## C4B63_37g419 Putative retrotransposon hot spot (RHS) protein, Trypanosoma cruzi

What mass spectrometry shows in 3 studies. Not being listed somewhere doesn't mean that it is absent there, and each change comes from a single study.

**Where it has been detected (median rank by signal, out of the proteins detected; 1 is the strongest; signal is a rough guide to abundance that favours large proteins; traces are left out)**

trypomastigotes [#420 of 2300 (1 study)]
cultured cells (Trypanosoma cruzi with Rattus norvegicus) [#1800 of 3100 (1 study)]
cultured cells [#1900 of 3300 (1 study)]

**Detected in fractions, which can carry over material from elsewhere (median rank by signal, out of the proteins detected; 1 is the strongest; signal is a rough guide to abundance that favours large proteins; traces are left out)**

cultured cells, soluble fraction [#320 of 2000 (1 study)]

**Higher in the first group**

Trypanosoma cruzi Sylvio X10 metacyclic trypomastigotes purified from culture vs Trypanosoma cruzi Sylvio X10 epimastigotes from axenic culture; metacyclic trypomastigotes vs epimastigotes: 2.5× (n=4)
Trypanosoma cruzi Sylvio X10 amastigotes purified from infected H9-C2 cardiomyocyte cultures vs Trypanosoma cruzi Sylvio X10 epimastigotes from axenic culture; amastigotes vs epimastigotes: 6.8× (n=4)
Trypanosoma cruzi Sylvio X10 cell culture-derived trypomastigotes from infected H9-C2 cardiomyocyte cultures vs Trypanosoma cruzi Sylvio X10 epimastigotes from axenic culture; cell-derived trypomastigotes vs epimastigotes: 7.1× (n=4)